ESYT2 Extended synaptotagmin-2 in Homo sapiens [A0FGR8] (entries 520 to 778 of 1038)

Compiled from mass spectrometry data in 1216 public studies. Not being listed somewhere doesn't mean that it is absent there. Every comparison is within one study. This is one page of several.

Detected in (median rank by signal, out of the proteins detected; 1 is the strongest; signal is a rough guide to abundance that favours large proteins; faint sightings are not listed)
- A431 cells  #2400 of 7900 (3 studies, 2100 to 2500)
- AMO-1 cells  #1900 of 5300 (1 study)
- HAP1 cells  #2200 of 7100 (10 studies, middle half 1500 to 2700)
- PL45 cells  #1300 of 2500 (1 study)
- cholangiocytes  #2300 of 7500 (1 study)
- sonicate fluid  #1400 of 2700 (1 study)
- RC-K8 cells  #2400 of 7800 (1 study)
- JeKo-1 cells  #2000 of 5500 (1 study)
- HEK293A cells  #1800 of 4400 (1 study)
- transplanted colon organoids  #1800 of 4700 (1 study)
- colorectal tumor  #1700 of 4000 (5 studies, 1600 to 2400)
- skull  #1700 of 4200 (2 studies, 1600 to 1900)
- tumor pericytes  #2000 of 5600 (1 study)
- lung alveoli  #1100 of 1700 (1 study)
- pelvis bone marrow  #2000 of 5500 (1 study)
- MEG-01 cells  #2300 of 7300 (2 studies, 1900 to 2700)
- HEK293 cells  #2200 of 6400 (41 studies, middle half 1700 to 2700)
- AC16 cells  #2200 of 6500 (2 studies, 2000 to 2400)
- A1847 cells  #1800 of 4400 (1 study)
- heart  #1800 of 4200 (3 studies, 1700 to 2200)
- OCI-AML3 cells  #1800 of 4300 (3 studies, 610 to 2800)
- SK-N-BE(2) cells  #2200 of 6600 (2 studies, 1700 to 2800)
- CFPAC-1 cells  #1300 of 2300 (1 study)
- coronary artery endothelial cells  #1900 of 4800 (1 study)
- HepG2 cells  #2100 of 6000 (20 studies, middle half 1800 to 2900)
- olfactory bulb  #1600 of 3300 (1 study)
- IMR-90 cells  #2400 of 7500 (1 study)
- Hs 578T cells  #2100 of 5600 (2 studies, 750 to 3400)
- HCC1937 cells  #1800 of 4100 (1 study)
- kidney  #1800 of 3900 (5 studies, 1200 to 2100)
- amniotic fluid cells  #1500 of 2700 (1 study)
- Ewing sarcoma xenograft tumors (Homo sapiens with Mus musculus)  #2100 of 5600 (1 study)
- DAOY cells  #2200 of 5900 (2 studies, 1800 to 2500)
- brainstem  #1800 of 4000 (1 study)
- HT-1080 cells  #2000 of 5000 (5 studies, 820 to 2300)
- Caki-1 cells  #1600 of 3400 (1 study)
- H1975 cells  #1600 of 3000 (1 study)
- pancreatic tumor stroma  #1200 of 1900 (1 study)
- bone marrow mesenchymal progenitor cells  #1700 of 3500 (1 study)
- K029A cells  #2300 of 6600 (1 study)
- CuFi-5 cells  #1700 of 3700 (1 study)
- bone marrow leukemic blasts  #1300 of 2200 (1 study)
- HUVEC-CS cells  #2200 of 5900 (1 study)
- cerebellum  #1800 of 3700 (4 studies, 1600 to 2300)
- temporal lobe  #1800 of 3800 (1 study)
- EGI-1 cells  #2200 of 5800 (1 study)
- T47D cells  #2000 of 4800 (7 studies, 440 to 2900)
- LN-229 cells  #1600 of 2900 (1 study)
- HD-MB03 cells  #1900 of 4300 (2 studies, 1500 to 2400)
- LNCaP cells  #2300 of 6000 (7 studies, 710 to 3000)
- T-ALL cells  #1400 of 2100 (1 study)
- naive pluripotent stem cells  #1900 of 4300 (1 study)
- SK-HEP-1 cells  #1800 of 3600 (1 study)
- NCI-H2030 cells  #2300 of 6200 (1 study)
- dental pulp stem cells  #2000 of 4400 (1 study)
- OVCAR-8 cells  #2400 of 6300 (2 studies, 1800 to 3000)
- SK-N-SH cells (Homo sapiens with Severe acute respiratory syndrome coronavirus 2)  #2000 of 4600 (1 study)
- HMy2.C1R cells  #2600 of 7700 (1 study)
- low-density neutrophils  #1700 of 3200 (1 study)
- Huh1 cells  #2300 of 5900 (2 studies, 2000 to 2600)
- HepaRG cells  #1400 of 2200 (3 studies, 920 to 1400)
- frontal cortex  #1900 of 3900 (4 studies, 1700 to 2000)
- HEK293T cells  #2300 of 5700 (35 studies, middle half 1800 to 2800)
- soleus muscle  #2000 of 4700 (2 studies, 1800 to 2300)
- skull bone marrow  #2000 of 4300 (1 study)
- thyroid  #1300 of 1900 (1 study)
- liver  #2100 of 4800 (17 studies, middle half 1800 to 2400)
- rectal cancer  #1900 of 4000 (1 study)
- meninges  #1700 of 3100 (1 study)
- carotid artery  #1400 of 2200 (1 study)
- embryonic stem cells  #2600 of 7100 (6 studies, 1500 to 3500)
- diffuse intrinsic pontine glioma cells  #1900 of 3800 (1 study)
- iPSC-derived midbrain dopaminergic neurons  #2500 of 6800 (2 studies, 1700 to 3300)
- pancreatic stellate cells  #2000 of 4200 (1 study)
- induced pluripotent stem cells  #2700 of 7700 (15 studies, middle half 2400 to 3500)
- epithelium overlying fibroblastic foci  #1500 of 2500 (1 study)
- HEK293T cells (Homo sapiens with Severe acute respiratory syndrome coronavirus 2)  #2200 of 5200 (1 study)
- H226 cells  #1700 of 3100 (1 study)
- SCC13 cells  #2000 of 4400 (1 study)
- H4 cells  #2200 of 5100 (1 study)
- SH-SY5Y cells  #2700 of 7500 (11 studies, middle half 2300 to 3200)
- monocyte-derived mature dendritic cells  #1900 of 3900 (1 study)
- mature monocyte-derived dendritic cells  #1900 of 3800 (1 study)
- Burkitt lymphoma tumor  #2200 of 4900 (1 study)
- jejunal enteroids  #2600 of 6700 (1 study)
- hepatocytes  #2000 of 4100 (5 studies, 1700 to 2800)
- induced regulatory T cells  #1900 of 3500 (1 study)
- LNCaP AI cells  #2600 of 6700 (1 study)
- JSQ-3 cells  #1800 of 3300 (1 study)
- RPMI-8226 cells  #2500 of 6200 (2 studies, 2100 to 2900)
- MRC-5 cells  #1900 of 3500 (1 study)
- N/TERT keratinocytes  #2200 of 4700 (1 study)
- nasal mucosa  #2000 of 4000 (1 study)
- U2OS cells  #2600 of 6700 (12 studies, middle half 2200 to 3000)
- colon mucosa  #1800 of 3300 (3 studies, 1400 to 1900)
- Ramos cells  #2600 of 6600 (3 studies, 2100 to 2800)
- HK-2 cells  #2200 of 4600 (2 studies, 1500 to 2800)
- RKO cells  #2600 of 6500 (6 studies, 2300 to 3100)
- sputum  #1600 of 2600 (1 study)
- epidermis of skin equivalent  #2000 of 3700 (1 study)
- parietal cortex  #2000 of 3700 (1 study)
- endometrium  #2100 of 4000 (1 study)
- hepatocyte spheroids  #1800 of 3200 (1 study)
- melanoma tumor  #1700 of 2700 (1 study)
- intrahepatic cholangiocarcinoma cell lines  #1700 of 2700 (1 study)
- ACHN cells  #1900 of 3400 (1 study)
- OCI-Ly1 cells  #2900 of 7900 (1 study)
- trigeminal ganglion  #1600 of 2300 (1 study)
- monocyte-derived mature dendritic cells (Homo sapiens with Human alphaherpesvirus 2)  #2100 of 3900 (1 study)
- UMRC-2 cells  #1600 of 2400 (1 study)
- cytotrophoblast progenitor cells  #1800 of 2900 (1 study)
- neural stem cells  #3100 of 8400 (2 studies, 2900 to 3200)
- hippocampal graft (Homo sapiens with Mus musculus)  #2900 of 7600 (1 study)
- left ventricle myocardium  #1700 of 2700 (1 study)
- hTERT-BJ-5ta fibroblasts  #1600 of 2300 (1 study)
- NT2-D1 cells  #2300 of 4800 (1 study)
- small airway  #1700 of 2600 (1 study)
- primary hepatocytes  #2500 of 5400 (2 studies, 2400 to 2500)
- BeWo b30 cells  #2100 of 4000 (1 study)
- stem cell-derived cerebral organoids  #2500 of 5600 (1 study)
- SCC-25 cells  #1900 of 3300 (1 study)
- H460 cells  #2300 of 4800 (2 studies, 2000 to 2700)
- testis  #2600 of 5700 (1 study)
- OE33 cells  #2300 of 4600 (2 studies, 2200 to 2500)
- iPSC-derived cardiomyocytes  #2700 of 6400 (4 studies, 2200 to 3000)
- right ventricle myocardium  #1800 of 2600 (1 study)
- HFF-1 cells (Homo sapiens with Monkeypox virus)  #1900 of 3000 (1 study)
- mature monocyte-derived dendritic cells (Homo sapiens with human herpesvirus 2)  #2100 of 3800 (1 study)
- SK-MEL-147 cells  #3100 of 8000 (1 study)
- retinal pigment epithelium  #2900 of 7100 (1 study)
- anus  #1700 of 2600 (1 study)
- trophectoderm-like cells  #3200 of 8600 (1 study)
- UM-UC-3 cells  #2500 of 5200 (1 study)
- SCC61 cells  #2000 of 3300 (1 study)
- LPS141 cells  #2800 of 6600 (1 study)
- RMG-1 cells  #1800 of 2500 (1 study)
- embryoid bodies  #3000 of 7200 (1 study)
- iPSC-derived microglia  #2900 of 6700 (2 studies, 2500 to 3200)
- OV81.2 cells  #3000 of 7200 (1 study)
- iPSC-derived neuronal cells  #3100 of 7600 (1 study)
- VL-17A cells  #2800 of 6100 (1 study)
- head and neck squamous cell carcinoma tumor  #3400 of 9200 (1 study)
- HPNE cells  #2500 of 4900 (1 study)
- Purkinje cells  #2100 of 3400 (1 study)
- KMS-34 cells  #2500 of 4700 (1 study)
- high-grade glioma  #2500 of 4600 (1 study)
- dorsolateral prefrontal cortex  #2000 of 2800 (1 study)
- QBI-293 cells  #3100 of 7000 (1 study)
- Ewing sarcoma cells  #3100 of 7300 (1 study)
- HLE-B3 cells  #2500 of 4600 (1 study)
- C3A cells  #2200 of 3400 (1 study)
- HGEK-16 gingival keratinocytes (Homo sapiens with Aggregatibacter aphrophilus)  #2100 of 3300 (1 study)
- MO3.13 cells  #2100 of 3200 (1 study)
- imBMEP-A cells  #2200 of 3500 (1 study)
- stem cell-derived cardiomyocyte aggregates  #2400 of 4000 (1 study)
- pancreatic duct-like organoids  #2700 of 5200 (2 studies, 2500 to 3000)
- cerebral organoids  #3100 of 6500 (6 studies, 1900 to 4600)
- cardiac organoids  #2700 of 5100 (2 studies, 1500 to 4000)
- differentiated neural progenitor cells  #3000 of 5900 (1 study)
- germinal vesicle oocytes  #3000 of 6000 (1 study)
- WPMY-1 cells  #2100 of 3100 (1 study)
- iPS cells  #2400 of 3800 (4 studies, 1900 to 2600)
- HEL cells  #2900 of 5500 (1 study)
- ECRF24 cells  #2200 of 3300 (1 study)
- HMEC-1 cells  #2300 of 3300 (1 study)
- choroid plexus organoids  #3100 of 6300 (1 study)
- C-28/I2 cells  #2400 of 3800 (1 study)
- iPSC-derived retinal pigment epithelium  #3400 of 7600 (1 study)
- occipital cortex  #2500 of 3800 (1 study)
- SK-N-BE(2) cells (Homo sapiens with Human alphaherpesvirus 3)  #3000 of 5600 (1 study)
- NCI-H1650 cells  #2300 of 3300 (1 study)
- HEK293 Flp-In cells  #3700 of 8400 (1 study)
- bronchoalveolar lavage fluid  #2700 of 4600 (1 study)
- LS174T cells  #3100 of 6000 (1 study)
- intracellular in epithelial cells (Pseudomonas aeruginosa with Homo sapiens)  #2600 of 4200 (1 study)
- AC16 cells (Homo sapiens with Severe acute respiratory syndrome coronavirus 2)  #2700 of 4400 (1 study)
- SeAx cells  #2400 of 3500 (1 study)
- tonsil  #2900 of 5000 (1 study)
- OPM-2 cells  #3800 of 8100 (1 study)
- HCT-15 cells  #3100 of 5400 (1 study)
- cortical organoids  #3100 of 5400 (2 studies, 2400 to 3900)
- Mast97 cells  #4000 of 8700 (1 study)
- dentate gyrus  #3000 of 4900 (1 study)
- BLM cells  #3800 of 7700 (1 study)
- jejunal mucosa  #3500 of 6400 (1 study)
- ERα-CALUX cells  #3000 of 4700 (1 study)
- hESC-derived organoids  #3700 of 7200 (1 study)
- Huh7 xenograft tumor (Homo sapiens with Mus musculus)  #2900 of 4400 (1 study)
- jejunal enterocytes  #3500 of 6200 (1 study)
- LP-1 cells  #4000 of 8100 (1 study)
- KCNR cells  #4100 of 8700 (1 study)
- MAST109 cells  #4200 of 8700 (1 study)
- colon cancer cells  #3600 of 6100 (1 study)
- iPSC-derived midbrain progenitor cells  #3700 of 6700 (1 study)
- BE(2)-C cells  #4000 of 7400 (1 study)
- neural progenitor cells  #4000 of 7300 (3 studies, 3600 to 4600)
- LGG275 astrocytoma cells  #3400 of 5300 (1 study)
- sperm  #4000 of 6800 (2 studies, 3500 to 4500)
- brain organoids (Homo sapiens with Oropouche virus)  #3500 of 5200 (1 study)
- HaCaT cells (Homo sapiens with Human alphaherpesvirus 1)  #3700 of 5800 (1 study)
- Flp-In 293 cells  #4300 of 7700 (1 study)
- 2-cell embryo  #3800 of 6100 (1 study)
- double-positive cells  #3800 of 5800 (1 study)
- neurons  #3900 of 5800 (1 study)

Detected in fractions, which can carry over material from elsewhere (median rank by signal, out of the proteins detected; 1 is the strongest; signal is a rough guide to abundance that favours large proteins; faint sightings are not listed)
- PNT2 cells, membranes  #74 of 3000 (1 study)
- HEK293T cells, REEP5-positive ER membrane vesicles  #140 of 3700 (1 study)
- Caco-2 cells, membranes  #130 of 2600 (1 study)
- cerebral cortex, microvessels  #220 of 6100 (1 study)
- SK-BR-3 cells, membranes  #180 of 2500 (1 study)
- K562 cells, lysosomes  #290 of 3700 (1 study)
- MOLM-13 cells, mitochondria  #220 of 2100 (1 study)
- A549 cells, early endosomes (Homo sapiens with Influenza A virus)  #450 of 7400 (1 study)
- HEK293T cells, SEC61b-positive ER membrane vesicles  #230 of 1700 (1 study)
- KG-1a cells, SMA-resistant membranes  #300 of 2700 (1 study)
- lung adenocarcinoma cell lines, membranes  #280 of 2200 (1 study)
- pancreatic cancer cell lines, nucleus  #320 of 2800 (1 study)
- glioblastoma cells, mitochondria-associated membranes  #560 of 7500 (1 study)
- B-ALL cell lines, cell surface  #180 of 750 (1 study)
- MIA PaCa-2 cells, cell surface  #250 of 1300 (1 study)
- pancreatic cancer cell lines, cell surface  #430 of 3600 (1 study)
- SEM cells, cell surface  #350 of 2400 (1 study)
- TOM-1 cells, cell surface  #350 of 2300 (1 study)
- BEL-1 cells, cell surface  #360 of 2300 (1 study)
- brain microvessels, microvessels  #310 of 1600 (1 study)
- MDA-MB-231 cells, membranes  #520 of 4300 (1 study)
- myeloma cell lines, cell surface  #240 of 850 (1 study)
- myoblasts, membranes  #440 of 3000 (1 study)
- THP-1 macrophages, lipid droplets  #330 of 1600 (1 study)
- KOPN-8 cells, cell surface  #400 of 2100 (1 study)
- HCT116 cells, membranes  #500 of 3100 (2 studies, 270 to 720)
- HT-1197 cells, amyloid fraction  #350 of 1500 (1 study)
- PC-3 cells, membranes  #620 of 4600 (1 study)
- HCT116 cells, nucleus  #630 of 4700 (1 study)
- adipocytes, mitochondria  #420 of 2000 (1 study)
- HEK293 cells, mitochondria  #680 of 5200 (4 studies, 620 to 1200)
- K562 cells, lysosomal insoluble fraction  #570 of 3600 (1 study)
- MOLM-14 cells, extracellular vesicles  #520 of 2800 (1 study)
- fibroblasts, organelles (Homo sapiens with Murine respirovirus)  #800 of 6700 (1 study)
- fibroblasts, organelles  #820 of 6700 (1 study)
- MRC-5 cells, membranes  #540 of 2800 (1 study)
- HEK293T cells, microsomes  #820 of 6400 (1 study)
- angular gyrus, sarkosyl-insoluble fraction  #960 of 7500 (1 study)
- REH cells, cell surface  #530 of 2300 (1 study)
- HEK293T cells, lysosomes  #580 of 2700 (1 study)
- A549 cells, late endosomes (Homo sapiens with Influenza A virus)  #960 of 7200 (1 study)
- pancreatic stellate cells, cell surface  #480 of 1800 (1 study)
- metastatic melanoma tissue, extracellular vesicles  #900 of 6000 (1 study)
- virions (Human betaherpesvirus 5 with Homo sapiens)  #620 of 2800 (1 study)
- ARPE-19 cells, late endosomes  #580 of 2400 (1 study)
- RPMI 8226 cells, cell surface  #690 of 3400 (1 study)
- SUP-B15 cells, cell surface  #580 of 2300 (1 study)
- blood plasma, extracellular vesicles  #630 of 2700 (2 studies, 620 to 640)
- trophectoderm stem cells, nanovesicles  #560 of 2100 (1 study)
- N/TERT keratinocytes, cell surface  #660 of 2800 (1 study)
- BV-173 cells, cell surface  #620 of 2500 (1 study)
- plasma cells, cell surface  #740 of 3500 (1 study)
- angular gyrus, Sarkosyl-soluble fraction  #790 of 4000 (1 study)
- SHEP21N cells, membranes  #710 of 3200 (1 study)
- fibroblasts, mitochondria  #610 of 2300 (1 study)